== Q6AXM9 (RNA ligase 1) in Rattus norvegicus ==

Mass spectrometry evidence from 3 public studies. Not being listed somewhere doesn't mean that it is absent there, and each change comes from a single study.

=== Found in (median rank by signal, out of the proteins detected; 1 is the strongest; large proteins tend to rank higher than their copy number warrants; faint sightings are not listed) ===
  lateral septum — #2600 of 3800 (1 study)
  neurointermediate lobe of pituitary — #4500 of 7000 (1 study)

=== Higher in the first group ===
  3 days of differentiation vs undifferentiated myoblasts, in membrane-enriched fraction of rat L6 myoblast cell line differentiated into myotubes: 1.8x (n=3)
  7-day myotubes vs undifferentiated myoblasts, in membrane-enriched fraction of rat L6 myoblast cell line differentiated into myotubes: 2.1x (n=3)